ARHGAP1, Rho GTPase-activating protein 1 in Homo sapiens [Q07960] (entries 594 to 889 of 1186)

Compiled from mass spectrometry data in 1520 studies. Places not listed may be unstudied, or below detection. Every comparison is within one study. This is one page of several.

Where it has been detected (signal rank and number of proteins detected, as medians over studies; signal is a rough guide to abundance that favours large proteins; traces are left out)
SUM159PT cells	rank 1300 of 5600 (5 studies, 670 to 2600)
jejunal enteroids	rank 1400 of 6700 (1 study)
epithelium overlying fibroblastic foci	rank 860 of 2500 (1 study)
AC16 cells	rank 1400 of 6500 (2 studies, 1300 to 1400)
ECRF24 cells	rank 990 of 3300 (1 study)
CD4+ CAR-T cells	rank 1200 of 5100 (1 study)
NCI-H660 cells	rank 1700 of 9500 (1 study)
LGG275 astrocytoma cells	rank 1300 of 5300 (1 study)
TIG-3 cells	rank 1400 of 6700 (1 study)
white blood cells	rank 800 of 2100 (2 studies, 180 to 1400)
LS1034 cells	rank 1500 of 7900 (1 study)
DLD-1 cells	rank 1100 of 4200 (8 studies, middle half 1000 to 1200)
oral squamous cell carcinoma tissue	rank 720 of 1700 (1 study)
HepG2 cells	rank 1300 of 5800 (21 studies, middle half 1100 to 1700)
naive B cells	rank 1000 of 3300 (2 studies, 990 to 1000)
OVCAR-8 cells	rank 1400 of 6000 (3 studies, 1300 to 1700)
HK-2 cells (Homo sapiens with Severe acute respiratory syndrome coronavirus 2)	rank 1200 of 4300 (1 study)
embryonic stem cells	rank 1500 of 7200 (5 studies, 880 to 2200)
trophoblast stem cells	rank 1300 of 5200 (2 studies, 1200 to 1400)
A1847 cells	rank 1200 of 4400 (1 study)
tumor interstitial fluid	rank 840 of 2200 (1 study)
meninges	rank 930 of 2800 (2 studies, 660 to 1200)
Panc 10.05 cells	rank 1300 of 5500 (1 study)
differentiated neurons	rank 1000 of 3200 (1 study)
thyroid	rank 790 of 1900 (3 studies, 600 to 880)
SeAx cells	rank 1100 of 3500 (1 study)
cerebral organoids	rank 1300 of 5400 (9 studies, middle half 1200 to 1600)
induced regulatory T cells	rank 1100 of 3500 (1 study)
jejunal enterocytes	rank 1400 of 6200 (1 study)
sonicate fluid	rank 780 of 1900 (2 studies, 660 to 900)
NUGC cells	rank 860 of 2200 (1 study)
NLF cells	rank 1100 of 3600 (1 study)
occipital cortex	rank 1100 of 3800 (1 study)
C-28/I2 cells	rank 1100 of 3800 (1 study)
T cells	rank 1100 of 3700 (7 studies, 490 to 1900)
Flp-In 293 cells	rank 1600 of 7700 (1 study)
astrocytes (Homo sapiens with Severe acute respiratory syndrome coronavirus 2)	rank 1400 of 5600 (1 study)
oral squamous cell carcinoma	rank 1200 of 4600 (1 study)
PNT1A cells	rank 1300 of 5300 (1 study)
HPDE cells	rank 920 of 2500 (1 study)
DKFZ-BT40 cells	rank 1400 of 5600 (1 study)
coronary artery endothelial cells	rank 1200 of 3900 (4 studies, 840 to 1400)
MIA PaCa-2 cells	rank 1300 of 5100 (13 studies, middle half 1000 to 1500)
PSN1 cells	rank 1800 of 8900 (1 study)
sensorimotor cortex	rank 1100 of 3200 (1 study)
neural stem cells	rank 1700 of 8400 (2 studies)
differentiated SH-SY5Y cells	rank 680 of 1300 (1 study)
ERα-CALUX cells	rank 1300 of 4700 (1 study)
Huh7 xenograft tumor (Homo sapiens with Mus musculus)	rank 1200 of 4400 (1 study)
LNCaP cells	rank 1300 of 5000 (8 studies, middle half 1200 to 1500)
DKFZ-BT66 cells	rank 1400 of 5700 (1 study)
ALL-SIL cells	rank 1100 of 3300 (1 study)
HMEC-1 cells	rank 1100 of 3300 (1 study)
LPS141 cells	rank 1500 of 6600 (1 study)
LOUCY cells	rank 1100 of 3600 (1 study)
ascending colon	rank 910 of 2300 (1 study)
iPSC-derived podocytes	rank 1100 of 3400 (1 study)
seminal vesicle	rank 820 of 1800 (1 study)
Ewing sarcoma xenograft tumors (Homo sapiens with Mus musculus)	rank 1400 of 5600 (1 study)
cervical squamous cell carcinoma cells	rank 1500 of 6300 (1 study)
activated CD4+ T cells	rank 1100 of 3400 (1 study)
MO3.13 cells	rank 1100 of 3200 (1 study)
LX-2 cells	rank 1600 of 7300 (2 studies, 1100 to 2200)
MEG-01 cells	rank 1600 of 7300 (2 studies, 1300 to 1900)
MelJuSo cells	rank 1400 of 5000 (2 studies, 630 to 2100)
JHOC-5 cells	rank 1600 of 6900 (2 studies, 1100 to 2100)
HCA2 fibroblasts	rank 860 of 2000 (1 study)
NALM-6 cells	rank 1700 of 8100 (1 study)
iPSC-derived cortical neurons	rank 1400 of 5500 (2 studies, 1000 to 1800)
bone marrow plasma cells	rank 1400 of 4900 (2 studies, 840 to 1900)
alveolar type 2 epithelial cells	rank 990 of 2600 (1 study)
LM2 cells	rank 1700 of 7400 (1 study)
tear fluid	rank 1000 of 2700 (6 studies, 720 to 1400)
embryoid bodies	rank 1700 of 7200 (1 study)
NBL-S cells	rank 1200 of 3900 (1 study)
SW48 cells	rank 1100 of 3400 (1 study)
primary hepatocytes	rank 1400 of 5400 (2 studies, 1300 to 1600)
MOLT-4 cells	rank 1500 of 5600 (2 studies)
K029A cells	rank 1600 of 6600 (1 study)
SNU-387 cells	rank 1600 of 6300 (2 studies, 1000 to 2100)
BeWo b30 cells	rank 1300 of 4000 (1 study)
white matter	rank 1100 of 3100 (4 studies, 660 to 1300)
RKO cells	rank 1400 of 5200 (9 studies, middle half 1200 to 1600)
Ramos cells	rank 1500 of 5500 (4 studies, 1100 to 2100)
451Lu cells	rank 1300 of 4000 (1 study)
skeletal muscle	rank 1200 of 3700 (6 studies, 760 to 2800)
Capan-2 cells	rank 990 of 2400 (3 studies, 850 to 1100)
CD8+ T cells	rank 1000 of 2600 (3 studies, 590 to 1200)
HPAC cells	rank 990 of 2400 (3 studies, 850 to 1100)
JJN-3 cells	rank 1900 of 8400 (1 study)
OMM2.5 cells	rank 1200 of 3400 (1 study)
bronchoalveolar lavage fluid	rank 1200 of 3200 (2 studies, 1100 to 1200)
ileum	rank 1200 of 3500 (1 study)
3D bone model	rank 1200 of 3300 (1 study)
PANC-1 and stellate cell co-culture	rank 920 of 2000 (1 study)
MOLT-16 cells	rank 1200 of 3400 (1 study)
HEL cells	rank 1500 of 5500 (1 study)
JeKo-1 cells	rank 1500 of 5500 (1 study)
blood plasma	rank 690 of 1100 (2 studies, 580 to 800)
amniotic fluid cells	rank 1100 of 2700 (1 study)
Huh7 cells (Homo sapiens with MERS coronavirus)	rank 1700 of 6900 (1 study)
UMRC-2 cells	rank 1000 of 2400 (1 study)
iPSC-derived neural cells	rank 1900 of 8300 (1 study)
HEK293 Flp-In cells	rank 1900 of 8400 (1 study)
intervertebral disc (Homo sapiens with Mycobacterium tuberculosis)	rank 780 of 1400 (1 study)
AGS cells	rank 1500 of 5300 (3 studies, 980 to 1500)
retina	rank 1300 of 4100 (2 studies)
stem cell-derived islets	rank 1400 of 4700 (1 study)
HMC3 cells	rank 1900 of 8100 (2 studies, 460 to 3300)
LN-229 cells	rank 1100 of 2900 (1 study)
gastric tumor tissue immune cells	rank 850 of 1600 (1 study)
urine	rank 1000 of 2300 (1 study)
dermal interstitial fluid	rank 760 of 1300 (1 study)
SW1710 cells	rank 1100 of 2500 (1 study)
MKN cells	rank 1000 of 2200 (1 study)
HSB-2 cells	rank 1200 of 3300 (1 study)
OCI cells	rank 1100 of 2900 (1 study)
iPSC-derived dopaminergic neurons	rank 2000 of 8800 (1 study)
surgical drain fluid	rank 880 of 1700 (1 study)
SiHa cells (Homo sapiens with Human papillomavirus type 16)	rank 1300 of 3900 (1 study)
Kasumi-1 cells	rank 1400 of 4500 (3 studies, 1000 to 1600)
anterior lens capsule	rank 1600 of 5500 (1 study)
PEO1 cells	rank 1700 of 6300 (1 study)
MD55A3 cells	rank 1900 of 7700 (1 study)
A549 cells (Homo sapiens with Simian adenovirus Y25 with Severe acute respiratory syndrome coronavirus 2)	rank 1700 of 6400 (1 study)
medulla oblongata	rank 1200 of 2900 (1 study)
thymus	rank 1200 of 3100 (1 study)
colon organoids	rank 1200 of 3300 (3 studies, 700 to 1500)
T2 cells	rank 1500 of 4700 (1 study)
prostate cancer cells	rank 2000 of 8400 (2 studies, 1400 to 2500)
astrocytes (Homo sapiens with Human immunodeficiency virus 1 with Severe acute respiratory syndrome coronavirus 2)	rank 1600 of 5600 (1 study)
nasal secretions	rank 800 of 1400 (1 study)
H1975 cells	rank 1200 of 3000 (1 study)
SCC-25 cells	rank 1200 of 3300 (1 study)
NCI-H23 cells	rank 1600 of 5400 (2 studies, 1300 to 1900)
CaOV3 cells	rank 1500 of 5000 (1 study)
umbilical cord blood	rank 1000 of 2200 (1 study)
HBLAK cells	rank 1100 of 2400 (1 study)
SEM cells	rank 2000 of 8100 (1 study)
semen	rank 920 of 1800 (1 study)
SU.86.86 cells	rank 1900 of 7900 (1 study)
lymph node perfusate	rank 840 of 1500 (1 study)
H9 embryonic stem cells	rank 1500 of 4600 (1 study)
bile	rank 980 of 2000 (2 studies, 980 to 990)
HaCaT cells (Homo sapiens with Human alphaherpesvirus 1)	rank 1700 of 5800 (1 study)
Huh7 cells (Homo sapiens with SARS coronavirus)	rank 1800 of 6500 (1 study)
bone marrow reticulocytes	rank 910 of 1700 (1 study)
H4 neuroglioma cells	rank 1300 of 3500 (1 study)
telencephalic organoids	rank 1700 of 5900 (1 study)
MDA-MB-436 cells	rank 890 of 1600 (1 study)
LS174T cells	rank 1500 of 4700 (2 studies, 1300 to 1700)
hCMEC/D3 cells	rank 1600 of 5500 (2 studies, 850 to 2400)
muscle-tendon tissue	rank 1200 of 3000 (1 study)
HCT116 cells	rank 1600 of 5400 (32 studies, middle half 1500 to 1900)
HSMM-C3 cells	rank 1400 of 4100 (1 study)
internal thoracic artery endothelial cells	rank 1200 of 3000 (1 study)
dorsolateral prefrontal cortex	rank 1200 of 2800 (1 study)
SUIT-2 cells	rank 1100 of 2300 (2 studies, 930 to 1200)
Huh1 cells	rank 1700 of 5900 (2 studies, 1500 to 2000)
T-ALL cells	rank 2000 of 7500 (1 study)
K562 cells	rank 1800 of 6000 (22 studies, middle half 1500 to 2200)
glioblastoma stem cells	rank 1200 of 2900 (2 studies, 860 to 1600)
QBI-293 cells	rank 1900 of 7000 (1 study)
neuroblastoma cells	rank 1400 of 3800 (1 study)
KMS-34 cells	rank 1600 of 4700 (1 study)
iPSC-derived skeletal muscle cells	rank 780 of 1200 (1 study)
trigeminal ganglion	rank 1100 of 2300 (1 study)
distal colon	rank 910 of 1600 (1 study)
ACH-3P cells	rank 1200 of 2600 (1 study)
iPSC-derived midbrain progenitor cells	rank 1900 of 6700 (1 study)
neural progenitor cells	rank 1900 of 6500 (4 studies, 1500 to 3400)
tumor pericytes	rank 1700 of 5600 (1 study)
HPB-ALL cells	rank 1300 of 3200 (1 study)
duodenum	rank 850 of 1300 (2 studies, 740 to 960)
KM12L4a cells	rank 1800 of 5600 (1 study)
HEK293T cells (Homo sapiens with Severe acute respiratory syndrome coronavirus 2)	rank 1700 of 5200 (1 study)
endometrial stromal cells	rank 840 of 1300 (1 study)
KYSE-270 cells	rank 2100 of 8300 (1 study)
tubulointerstitium	rank 850 of 1300 (1 study)
ReN-derived astrocytes	rank 1100 of 2300 (1 study)
hepatic progenitor cells	rank 1400 of 3400 (1 study)
pancreatic cancer cells	rank 1900 of 6300 (3 studies, 1100 to 2700)
proximal colon	rank 940 of 1600 (1 study)
double-positive cells	rank 1800 of 5800 (1 study)
SK-N-BE(2) cells	rank 1900 of 6600 (2 studies, 1700 to 2200)
hepatocyte-like cells	rank 1400 of 3300 (1 study)
SNU-C5 cells (Homo sapiens with Escherichia coli)	rank 2300 of 9100 (1 study)
OV231 cells	rank 2000 of 7200 (1 study)
PL45 cells	rank 1200 of 2500 (1 study)
lung airway cells	rank 930 of 1500 (1 study)
MDA-MB-435 cells	rank 1100 of 2000 (1 study)
brainstem	rank 1500 of 4000 (1 study)
CCRF-CEM cells	rank 1500 of 3600 (1 study)
T-REx-293 cells	rank 2100 of 7100 (2 studies, 1600 to 2500)
GSC456 glioblastoma stem cells	rank 2100 of 7000 (1 study)
KARPAS-45 cells	rank 1400 of 3400 (1 study)
293T cells (Homo sapiens with Severe acute respiratory syndrome coronavirus 2)	rank 2100 of 7600 (1 study)
cerebellum	rank 1500 of 3700 (5 studies, 800 to 1800)
B cells	rank 1300 of 2900 (3 studies, 1200 to 1500)
PEER cells	rank 1400 of 3400 (1 study)
imBMEP-A cells	rank 1500 of 3500 (1 study)
HAP1 cells	rank 2100 of 7100 (11 studies, middle half 1700 to 2800)
HepaRG cells	rank 1200 of 2200 (3 studies, 1100 to 1300)
terminal ileum	rank 980 of 1500 (1 study)
iPSC-derived neuronal cells	rank 2200 of 7600 (1 study)
hepatocytes	rank 1500 of 3500 (7 studies, 1200 to 1800)
H460 cells	rank 2000 of 6500 (1 study)
patient-derived glioblastoma cells	rank 1600 of 4100 (1 study)
VCaP cells	rank 2000 of 6300 (2 studies, 1900 to 2200)
SNU-C5 cells	rank 2300 of 8000 (1 study)
D283 Med cells	rank 2500 of 9600 (1 study)
SK-BR-3 cells	rank 1900 of 5600 (3 studies, 640 to 2600)
KBM-7 cells	rank 2200 of 7500 (1 study)
infected red blood cells (Plasmodium falciparum with Homo sapiens)	rank 1100 of 1900 (1 study)
293T cells	rank 1900 of 5400 (2 studies, 1700 to 2200)
KM12 cells	rank 1900 of 5500 (2 studies, 1200 to 2700)
neurons	rank 2000 of 5800 (1 study)
frontal lobe	rank 1400 of 3000 (1 study)
RD cells (Homo sapiens with Enterovirus A71)	rank 1300 of 2600 (1 study)
RC-K8 cells	rank 2300 of 7800 (1 study)
SW480 and SW620 cells	rank 1600 of 3700 (1 study)
RT-112 cells	rank 1300 of 2600 (2 studies, 1100 to 1500)
sperm	rank 1800 of 4500 (6 studies, 960 to 3200)
H1792 cells	rank 1400 of 2900 (1 study)
HEK293T cells	rank 2000 of 5500 (39 studies, middle half 1500 to 2600)
HEK293 cells	rank 2100 of 6400 (41 studies, middle half 1800 to 2900)
HFE cells	rank 1100 of 1700 (1 study)
proximal tubular epithelial cells	rank 2200 of 6400 (1 study)
type 1 skeletal muscle fibers	rank 1200 of 1900 (1 study)
small airway	rank 1400 of 2600 (1 study)
hepatocyte spheroids	rank 1600 of 3200 (3 studies, 1200 to 1600)
SUP-T1 cells	rank 1400 of 2700 (2 studies, 1400 to 1500)
HK-2 cells	rank 1900 of 4600 (2 studies, 1500 to 2300)
CuFi-5 cells	rank 1700 of 3700 (1 study)
diffuse intrinsic pontine glioma cells	rank 1600 of 3300 (1 study)
EBC-1 cells	rank 2000 of 5000 (2 studies)
P12-ICHIKAWA cells	rank 1600 of 3300 (1 study)
neural stem cell spheroids	rank 1500 of 2600 (1 study)
ventricular zone	rank 1400 of 2600 (1 study)
B-ALL cells	rank 1200 of 1800 (1 study)
SK-N-BE(2) cells (Homo sapiens with Human alphaherpesvirus 3)	rank 2100 of 5600 (1 study)
WM-266-4 cells	rank 1400 of 2500 (1 study)
induced hepatocytes	rank 2200 of 5900 (1 study)
cortical plate	rank 1500 of 2600 (1 study)
brain organoids (Homo sapiens with Oropouche virus)	rank 2100 of 5200 (1 study)
Huh7 cells (Homo sapiens with Severe acute respiratory syndrome coronavirus 2)	rank 2300 of 5900 (2 studies, 2200 to 2400)
OCI-Ly1 cells	rank 2700 of 7900 (1 study)
cortical neurons	rank 1400 of 2200 (1 study)
brainstem organoids	rank 1700 of 3000 (1 study)
urothelial tumoroids	rank 1900 of 3800 (1 study)
VL-17A cells	rank 2400 of 6100 (1 study)
H1688 cells	rank 1400 of 2200 (1 study)
mammary xenograft tumor (Homo sapiens with Mus musculus)	rank 2800 of 8100 (1 study)
CHLA-266 cells	rank 1700 of 2700 (1 study)
RERF-LC-KJ cells	rank 1800 of 3300 (1 study)
VM-Cub-1 cells	rank 1600 of 2400 (1 study)
choroid plexus organoids	rank 2600 of 6300 (1 study)
HCT-15 cells	rank 2500 of 5900 (2 studies, 1500 to 3600)
NCI-H929 cells	rank 3100 of 8500 (1 study)
Purkinje cells	rank 2000 of 3400 (1 study)
motor cortex	rank 2000 of 3000 (1 study)
HD-MB03 cells	rank 2400 of 4300 (2 studies, 1500 to 3300)
MDA-MB-231-LM2 cells	rank 2700 of 5600 (1 study)
AC16 cells (Homo sapiens with Severe acute respiratory syndrome coronavirus 2)	rank 2400 of 4400 (1 study)
HCC827 cells	rank 2500 of 4500 (2 studies, 490 to 4500)
soleus muscle	rank 2600 of 4700 (2 studies, 1900 to 3200)
RH36 cells	rank 2500 of 4300 (1 study)
intracellular in epithelial cells (Pseudomonas aeruginosa with Homo sapiens)	rank 2500 of 4200 (1 study)
HSC-6 cells	rank 2300 of 3200 (1 study)
Flp-In T-REx 293 cells	rank 3600 of 8300 (1 study)
BE(2)-C cells	rank 3600 of 7400 (1 study)
SK-N-BE(2)-C cells	rank 3300 of 4700 (1 study)

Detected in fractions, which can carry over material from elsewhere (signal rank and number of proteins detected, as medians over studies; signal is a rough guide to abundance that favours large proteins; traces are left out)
retinal pigment epithelium, mitochondria-enriched fraction	rank 130 of 4100 (1 study)
786-O cells, extracellular vesicles	rank 87 of 690 (1 study)
foreskin fibroblasts, cytoplasm	rank 290 of 5900 (1 study)
engineered vascular tissue, soluble extract	rank 350 of 8100 (1 study)
engineered vascular tissue, ECM-enriched extract (guanidine)	rank 380 of 7800 (1 study)
HBEC3-KT cells, culture medium	rank 98 of 460 (1 study)
IMR-90 cells, soluble fraction	rank 400 of 7100 (1 study)
cerebral cortex, microvessels	rank 400 of 6100 (1 study)
aorta, anion exchange late peak	rank 180 of 1200 (1 study)
neutrophils, cytosol	rank 210 of 1500 (1 study)
MM.1S cells, cell surface	rank 300 of 2900 (1 study)
brain microvessels, microvessels	rank 230 of 1600 (1 study)
appendix, lysosome-enriched fraction	rank 270 of 2100 (1 study)
carotid atherosclerotic plaque, extracellular vesicles	rank 190 of 1100 (1 study)
aorta, anion exchange early peak	rank 230 of 1200 (1 study)
fibroblasts, cytosol (Homo sapiens with Murine respirovirus)	rank 550 of 5900 (1 study)
fibroblasts, cytosol	rank 580 of 6100 (1 study)
virions (Human betaherpesvirus 5 with Homo sapiens)	rank 410 of 2800 (1 study)
aorta, whole extract	rank 280 of 1200 (1 study)
THP-1 macrophages, lipid droplets	rank 320 of 1600 (1 study)
MDA-MB-231 cells, sheddome supernatant	rank 370 of 2100 (1 study)
platelets, secretome	rank 360 of 1900 (1 study)
adipocytes, culture medium	rank 330 of 1600 (1 study)
MCF-7 cells, extracellular vesicles	rank 410 of 2300 (2 studies, 370 to 460)